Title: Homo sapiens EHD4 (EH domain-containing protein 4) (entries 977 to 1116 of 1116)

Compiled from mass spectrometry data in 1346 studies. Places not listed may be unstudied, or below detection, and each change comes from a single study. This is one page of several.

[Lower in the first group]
human HT-1080 fibrosarcoma cells; miR-940 overexpression vs control pre-miR transfection: 2.1× (n=4)
human hTERT RPE-1 retinal pigment epithelial cells; ionizing radiation-induced senescence vs proliferating cells: 1.5× (n=4)
human hiPSC-derived Ngn2-induced neurons vs human hiPSCs; Ngn2-induced neurons (18 days) vs hiPSCs: 3.6× (n=2)
H9 human embryonic stem cells differentiating into induced neurons by NGN2 induction; day 2 vs day 0 of neuronal differentiation: 1.8× (n=2)
H9 human embryonic stem cells differentiating into induced neurons by NGN2 induction; day 4 vs day 0 of neuronal differentiation: 5× (n=2)
H9 human embryonic stem cells differentiating into induced neurons by NGN2 induction; day 6 vs day 0 of neuronal differentiation: 5.5× (n=2)
H9 human embryonic stem cells differentiating into induced neurons by NGN2 induction; day 8 vs day 0 of neuronal differentiation: 5× (n=2); this study has 2 more such comparisons
human iPSC-derived NGN2-induced glial-free excitatory neurons (igNeurons) differentiated from iPSCs; 9 days of differentiation vs undifferentiated iPSCs: 7.8× (n=3)
human iPSC-derived NGN2-induced glial-free excitatory neurons (igNeurons) differentiated from iPSCs; day 40 neurons vs undifferentiated iPSCs: 3.6× (n=3)
human iPSC-derived cells carrying doxycycline-inducible NGN2, cultured feeder-free; day 7 of neuronal induction vs undifferentiated iPSCs: 5.8× (n=3)
human iPSC-derived cells carrying doxycycline-inducible NGN2, cultured feeder-free; day 14 of neuronal induction vs undifferentiated iPSCs: 5.3× (n=3)
human induced pluripotent stem cells 201B7 vs human dermal fibroblasts HDF1388 in culture; iPSC 201B7 vs parental dermal fibroblasts: 2.1× (n=3)
human induced pluripotent stem cells differentiated into keratinocytes in culture; passage 0 vs day 17 of differentiation: 1.6× (n=5)
human KOLF2.1J iPSCs differentiated into neurons in culture; day 3 of neuronal differentiation vs undifferentiated iPSCs: 3.8× (n=5)
human KOLF2.1J iPSCs differentiated into neurons in culture; day 7 of neuronal differentiation vs undifferentiated iPSCs: 9.7× (n=5)
human KOLF2.1J iPSCs differentiated into neurons in culture; day 10 of neuronal differentiation vs undifferentiated iPSCs: 6.2× (n=5)
human KOLF2.1J iPSCs differentiated into neurons in culture; day 14 of neuronal differentiation vs undifferentiated iPSCs: 6.5× (n=5); this study has 2 more such comparisons
human NGN3-inducible iPSC-derived neurons (NGN3m line) differentiated in culture; day 3 vs day 0 of doxycycline-induced NGN3 differentiation: 2× (n=3)
human NGN3-inducible iPSC-derived neurons (NGN3m line) differentiated in culture; day 5 vs day 0 of doxycycline-induced NGN3 differentiation: 4.5× (n=3)
human NGN3-inducible iPSC-derived neurons (NGN3m line) differentiated in culture; day 5 vs day 3 of doxycycline-induced NGN3 differentiation: 2.2× (n=3)
human Ff-I01 iPSCs differentiated into hepatocyte-like cells in 2D culture; day 4 of differentiation vs day 0 iPSCs: 1.9× (n=2)
human Ff-I01 iPSCs differentiated into hepatocyte-like cells in 2D culture; day 7 of differentiation vs day 0 iPSCs: 2.9× (n=3)
human Ff-I01 iPSCs differentiated into hepatocyte-like cells in 2D culture; day 9 of differentiation vs day 0 iPSCs: 2.7× (n=3)
human Ff-I01 iPSCs differentiated into hepatocyte-like cells in 2D culture; day 11 of differentiation vs day 0 iPSCs: 3× (n=3)
human Ff-I01 iPSCs differentiated into hepatocyte-like cells in 2D culture; day 13 of differentiation vs day 0 iPSCs: 2.5× (n=3)
adjacent non-tumour kidney tissue from patients with chromophobe renal cell carcinoma; chromophobe renal cell carcinoma tumour vs adjacent healthy kidney tissue: 2.9× (n=10)
kidney organoids differentiated from human induced pluripotent stem cells; day 34 vs day 22 of differentiation: 2× (n=3)
immortalized human KM155C25 skeletal muscle satellite cells; differentiation day 4 (96 h) vs proliferating myoblasts (day -1): 1.3× (n=3)
human LNCaP prostate cancer cells vs human RWPE-1 benign prostate epithelial cells; LNCaP prostate cancer cells vs benign RWPE-1 cells, both in MEM: 2.8× (n=3)
human LUHMES cells differentiated towards neurons in culture; day 15 of differentiation vs day 0, wild type: 3.2× (n=3)
lung tissue biopsies from adult patients; idiopathic pulmonary fibrosis vs control: 2× (n=11)
lung tissue of non-small cell lung cancer patients; lung tumor vs normal tumor-adjacent tissue: 2.6× (n=25)
airway cells laser-microdissected from human lung tissue sections; fibrotic uninvolved airways vs non-fibrotic control airways: 1.6× (n=6)
airway cells laser-microdissected from human lung tissue sections; fibrotic honeycomb airways vs non-fibrotic control airways: 1.6× (n=6)
extracellular vesicles secreted by human MOLM-14 acute myeloid leukemia cells; 100 nM crenolanib vs DMSO control: 1.6× (n=3)
extracellular vesicles secreted by human MOLM-14 acute myeloid leukemia cells; 10 nM crenolanib plus 50 nM HPI-1 vs DMSO control: 1.5× (n=3)
monocyte-derived myeloid cells from healthy human blood donors; CAF-induced MDSC vs immature dendritic cells: 1.8× (n=3)
3D neural stem cell spheroids derived from human SBAD2 iPSCs by neural induction vs human SBAD2 induced pluripotent stem cells; day 21 neural stem cells vs day 0 iPSCs: quantified only in hiPSC D0 (n=5)
formalin-fixed paraffin-embedded pancreas tissue from people; pancreatoblastoma vs normal: 2.3× (n=9)
human PaTu-8902 pancreatic cancer cells; 500 nM brequinar (7 days) vs DMSO: 1.3× (n=3)
human PaTu-8902 pancreatic cancer cells; 5 uM brequinar (7 days) vs DMSO: 1.5× (n=3)
human PaTu-8988T pancreatic cancer cells; 5 uM brequinar (24 h) vs DMSO: 1.3× (n=3)
human PC-3 prostate cancer cells; long-term zinc treatment vs untreated: 1.8× (n=3)
single human PC3 prostate cancer cells; cisplatin-induced drug-resistant cells vs parental: 1.5× (n=72)
laser-microdissected cells from formalin-fixed prostate tissue of a patient with signet ring cell carcinoma; signet ring carcinoma cells vs non-cancerous epithelial cells: 1.6× (n=3)
human ReNcell neural stem cells differentiated into neurons; day 3 vs day 0 of neuronal induction, 2D culture: 2.1× (n=2)
human ReNcell neural stem cells differentiated into neurons; day 8 vs day 0 of neuronal induction, 2D culture: 2.7× (n=2)
human ReNcell neural stem cells differentiated into neurons; day 18 vs day 0 of neuronal induction, 2D culture: 2.1× (n=2)
human RPE1 cells arrested in G1 with palbociclib; palbociclib alone (enlarged) vs palbociclib plus Torin1 for 6 days: 1.3× (n=3)
human SH-SY5Y neuroblastoma cells; differentiated vs undifferentiated, wild type: 2.7× (n=3)
sonicate fluid from arthroplasty components removed at revision surgery from people; periprosthetic joint infection vs non-infectious arthroplasty failure: 2.4× (n=24)
human pluripotent stem cells differentiating into cerebral organoids; 4 days vs 0 min of differentiation: 1.7× (n=4)
human pluripotent stem cells differentiating into cerebral organoids; 8 days vs 0 min of differentiation: 2× (n=4)
human UM-Chor1 chordoma cells expressing Cas9; TBXT-inhibiting DARPin D4 vs control DARPin E3_5, both with non-targeting sgRNA: 1.9× (n=3)
human UM-Chor1 chordoma cells expressing Cas9; TBXT-inhibiting DARPin D4 vs control DARPin E3_5, both with IGFBP3 knockout: 1.7× (n=3)
uterine fibroid tissue from women undergoing surgery vs uterine myometrium tissue from women undergoing surgery for uterine fibroids; fibroid vs myometrium: 1.3× (n=39)

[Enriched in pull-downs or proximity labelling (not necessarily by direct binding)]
streptavidin pull-downs from human 16HBE bronchial epithelial cells; CAR-BirA BioID vs control construct: 9.4× (n=4)
anti-FLAG pull-downs from human 293 cells transfected with FLAG-AK2 vs anti-FLAG pull-downs from human 293 cells transfected with empty vector; FLAG-AK2 pull-down vs empty vector pull-down, both SDA crosslinked in cells: 2.1× (n=3)
streptavidin pull-downs from human A2780 ovarian cancer cells expressing mycBirA*; mycBirA*-Rab11a vs mycBirA* alone: quantified only in Rab11a (n=4)
streptavidin pull-downs from human A2780 ovarian cancer cells expressing mycBirA*; mycBirA*-Rab25 vs mycBirA* alone: quantified only in Rab25 (n=4)
streptavidin pull-downs of biotinylated proteins from CD9-knockout human A549 lung epithelial cells; CD9-TurboID vs cytosolic TurboID, 30 min biotin: quantified only in CD9 uninfected 30 min (n=3)
streptavidin pull-downs of biotinylated proteins from CD9-knockout human A549 lung epithelial cells; CD9-TurboID vs cytosolic TurboID, 60 min biotin: quantified only in CD9 uninfected 60 min (n=3)
streptavidin pull-downs of biotinylated proteins from CD9-knockout human A549 lung epithelial cells; CD9-TurboID vs cytosolic TurboID, 240 min biotin: quantified only in CD9 uninfected 240 min (n=3)
extracellular vesicles from primary human adipose-derived stem/stromal cells cultured in serum-free medium vs conditioned medium of primary human adipose-derived stem/stromal cells cultured in serum-free medium; extracellular vesicles vs conditioned medium: quantified only in ASC vesicles (n=3)
immunoprecipitates from human CL68 lung adenocarcinoma cells (EGFR Del19/T790M); cetuximab (EGFR) pull-down vs mouse IgG, CL68 cells: quantified only in CL68 EGFR (n=3)
antibody pull-downs from live cultured human cells; 2E7 antibody pull-down vs control IgG pull-down, both with in situ crosslinking: quantified only in 2E7 crosslinked (n=2)
GFP-Trap pull-downs from human HEK-293 T-REx Flp-In cells; GFP-METTL9 pull-down vs GFP alone: quantified only in GFP-METTL9 (n=3)
anti-HA pull-downs from human HEK293 cells; wild-type HA-N-MYC pull-down vs control pull-down: quantified only in WT N-MYC (n=2)
anti-HA pull-downs from human HEK293 cells; P44L HA-N-MYC pull-down vs control pull-down: quantified only in P44L N-MYC (n=2)
streptavidin pull-downs of biotinylated proteins from human HEK293 cells; APEX2-CFTR WT pull-down vs non-transfected cells: 4× (n=3)
streptavidin pull-downs of APEX2-biotinylated proteins from human HEK293 Flp-In cells; DOR-APEX2 pull-down vs cytoplasmic GFP-APEX2 pull-down, both with non-targeting siRNA: 2.4× (n=3)
streptavidin pull-downs of miniTurbo proximity labelling in human Flp-In T-REx 293 cells; LYN-miniTurbo pull-down vs GFP-miniTurbo, both DMSO: 3.9× (n=3)
antibody-guided proximity-labeling pull-downs from human HEK293T cells; anti-TOMM20 antibody vs control IgG: 9.5× (n=3)
streptavidin pull-downs of APEX2-biotinylated proteins from human HEK293T cells; late endosome/lysosome APEX2 (LAMTOR1) vs cytosolic APEX2 (NES): 2.5× (n=3)
anti-FLAG pull-downs from human HEK293T cells transiently transfected with 3xFLAG-TMEM106B; wild-type FLAG-TMEM106B pull-down vs negative control: 2.2× (n=3)
anti-FLAG pull-downs from human HEK293T cells transiently transfected with 3xFLAG-TMEM106B; FLAG-TMEM106B K3A/K14A pull-down vs negative control: 2.2× (n=3)
RIME pull-downs from human MCF-7 cells; TRIM24 pull-down vs IgG: quantified only in MCF-7 TRIM24 (n=4)
streptavidin pull-downs from a human pancreatic cell line (KP4, Suit-2 or h6c7) expressing BirA* constructs; BirA*-KRasG12V pull-down vs BirA* alone, cells on plastic dishes: 5.5× (n=3)
streptavidin pull-downs from patient-derived glioblastoma culture U3017MG; surface-biotinylated capture vs control capture, hypoxia: quantified only in Surface hypoxia (n=3)
streptavidin pull-downs from patient-derived glioblastoma culture U3017MG; endocytosed biotinylated capture vs control capture, hypoxia: quantified only in Endocytosed hypoxia (n=3)

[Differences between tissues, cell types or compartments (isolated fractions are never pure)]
guanidine-HCl extracts of thoracic aortic aneurysm tissue from patients; anion exchange early peak vs protein extract: 2.1× lower (n=3)
archival FFPE triple-negative breast cancer tissue, laser-microdissected cellular neighborhoods; immune-enriched vs tumor-enriched cellular neighborhood: 2.8× higher (n=4)
Homo sapiens cardiac progenitor cells extracellular vesicles; P1 subpopulation vs unfractionated bulk sEVs: 2.1× higher (n=4)
Homo sapiens cardiac progenitor cells extracellular vesicles; P2 subpopulation vs unfractionated bulk sEVs: 1.6× higher (n=4)
small extracellular vesicles from human cardiac progenitor cell cultures, SEC-separated; P3 vs P2 subpopulation: 2.1× lower (n=4)
Homo sapiens CD4+ T cells; nucleus vs cytosol, resting cells: 4× lower (n=3)
Homo sapiens CD4+ T cells; membrane/organelle fraction vs cytosol, resting cells: 2.7× lower (n=3)
cortical brain tissue of healthy adult humans; isolated cerebral vessels vs bulk cortical tissue: 3.5× higher (n=4)
Homo sapiens cultured cells; nucleus vs cytoplasm in mock-infected cells: 11× lower (n=4)
conditioned medium of human DiFi colorectal cancer cells; exomeres vs extracellular vesicle pellet, 2D culture: quantified only in EV pellet 2D (n=3)
conditioned medium of human DiFi colorectal cancer cells; supermeres vs extracellular vesicle pellet, 2D culture: quantified only in EV pellet 2D (n=3)
conditioned medium of human DiFi colorectal cancer cells; exomeres vs extracellular vesicle pellet, 3D culture: quantified only in EV pellet 3D (n=3)
conditioned medium of human DiFi colorectal cancer cells; supermeres vs extracellular vesicle pellet, 3D culture: quantified only in EV pellet 3D (n=3); this study has 2 more such comparisons
laser-capture microdissected formalin-fixed lung tissue from humans; epithelium overlying fibroblastic foci vs IPF alveoli: 2.2× lower (n=11)
Homo sapiens; fibroblastic focus vs adjacent alveoli: 2.2× lower (n=6)
laser-capture microdissected formalin-fixed lung tissue from humans; fibroblastic foci vs IPF alveoli: 1.7× lower (n=12)
Homo sapiens; fibroblasts vs iPSCs: 2× higher (n=3)
Homo sapiens foreskin fibroblasts; nuclear vs cytoplasmic fraction, mock-infected: 4.2× lower (n=3)
Homo sapiens HBMEC/ciB cells; plasma membrane vs crude membrane in HBMEC/ciB cells: 1.5× higher (n=3)
Homo sapiens; immortalized HCMEC/D3 cells vs primary HBMVEC: 2.5× lower (n=3)
Homo sapiens; HCT116 vs HCT15 cells, both with BSA vehicle: 1.6× higher (n=6)
Homo sapiens HEK293F cells; nuclear fraction vs cytoplasmic fraction: 2× lower (n=4)
human HEK293T cells expressing cleavable epitope-tagged REEP5; microsomes vs cell lysate: 1.4× lower (n=3)
Homo sapiens; hepatic stellate cells vs hepatocytes: 3.1× higher (n=3)
Homo sapiens; HepG2 cells vs PH5CH hepatocytes: 3.7× lower (n=3)
Homo sapiens; HLE cells vs PH5CH hepatocytes: 1.7× lower (n=3)
Homo sapiens; HT-29 cells vs iPSCs: 1.9× higher (n=3)
Homo sapiens; HUVECs vs iPSCs: 13× higher (n=3)
extracellular vesicles from conditioned medium of human Jurkat cells; 30,000 g pellet vs 10,000 g pellet: 1.7× higher (n=3)
extracellular vesicles from conditioned medium of human Jurkat cells; 100,000 g pellet vs 10,000 g pellet: 3.4× higher (n=3)
Homo sapiens; KURAMOCHI vs OVSAHO cells: 2× higher (n=6)
Homo sapiens; liver sinusoidal endothelial cells vs hepatocytes: 11× higher (n=3)
Homo sapiens; MCF-7 vs HEK293 cells: 2× higher (n=3)
extracellular vesicles from human MDA-MB-231 breast cancer cells; MoVes vs small EVs: 3.1× lower (n=3)
Homo sapiens; monocytes vs CD8+ T cells: 2.3× higher (n=4)
serum-free conditioned medium of human MRC5 lung fibroblasts; extracellular vesicle fraction vs soluble factor fraction: 8.7× higher (n=5)
human neural stem cells; nucleus vs whole cell input: 1.9× lower (n=4)
human neural stem cells; nucleus vs cytosol: 2.2× lower (n=4)
Homo sapiens; ductal organoids vs exocrine tissue: 3.5× lower (n=2)
Homo sapiens; PC3 vs 22RV1 cells, both vehicle controls in full medium: 4.1× higher (n=2)
Homo sapiens cell surface; RS4;11 B-ALL cells vs EBV B lymphoblastoid cells: 49× lower (n=3)
Homo sapiens; skull vs pelvis: 1.8× higher (n=15)
Homo sapiens; subacromial bursa vs supraspinatus tendon: 1.5× higher (n=7)
human SW480 colorectal cancer cells; small extracellular vesicles vs cell lysate: 130× higher (n=3)
human SW480 colorectal cancer cells; large extracellular vesicles vs cell lysate: 84× higher (n=3)
human SW480 colorectal cancer cells; small membrane-bound remnants vs cell lysate: 17× higher (n=3)
human SW620 colorectal cancer cells; small extracellular vesicles vs cell lysate: 94× higher (n=3)
human SW620 colorectal cancer cells; large extracellular vesicles vs cell lysate: 76× higher (n=3)
human SW620 colorectal cancer cells; small membrane-bound remnants vs cell lysate: 23× higher (n=3)
Homo sapiens trophectoderm stem cells; extracellular vesicles vs whole cell lysate: 6.6× higher (n=6)

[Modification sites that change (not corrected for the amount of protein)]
K35 GlyGly(K) remnant of ubiquitin and ISG15 conjugation (Q9H223): lipid droplets isolated from oleic acid-treated, Mycobacterium tuberculosis-infected human THP-1 macrophages; ISG15 knockdown vs control: 2.4× lower (n=3)
S459 phosphorylation (Q9H223): human HMEC-1 microvascular endothelial cells; cardiac progenitor cell EVs (30 min) vs PBS: 1.8× higher (n=3)
S459 phosphorylation (Q9H223): human OVCAR5 ovarian cancer cells; cisplatin for 24 h vs untreated, V5-CT45 cells: 2.6× lower (n=4)
S459 phosphorylation (Q9H223): human PANC-1 pancreatic carcinoma cells; vvDD-IL2 vaccinia virus infection vs mock: 1.4× lower (n=4)
S459 phosphorylation (Q9H223): human U251 glioblastoma cells; 10 µM ALGERNON (72 h) vs untreated: 1.7× higher (n=4)
S482 phosphorylation (Q9H223): human PANC-1 pancreatic carcinoma cells; vvDD-IL2 vaccinia virus infection vs mock: 1.5× higher (n=4)
S482 phosphorylation (Q9H223): human RC-K8 lymphoma cell clones; ZNF217 knockout vs wild type: 2.1× higher (n=4)
Y451 phosphotyrosine (Q9H223): orthotopic xenograft tumours of human HPAF-II pancreatic cancer cells in NSG mice; ETC-159 (56 h) vs vehicle: quantified only in vehicle (n=5)
Y456 phosphotyrosine (Q9H223): orthotopic xenograft tumours of human HPAF-II pancreatic cancer cells in NSG mice; ETC-159 (56 h) vs vehicle: 1.7× higher (n=5)
Y518 phosphotyrosine (Q9H223): orthotopic xenograft tumours of human HPAF-II pancreatic cancer cells in NSG mice; ETC-159 (56 h) vs vehicle: 1.8× higher (n=5)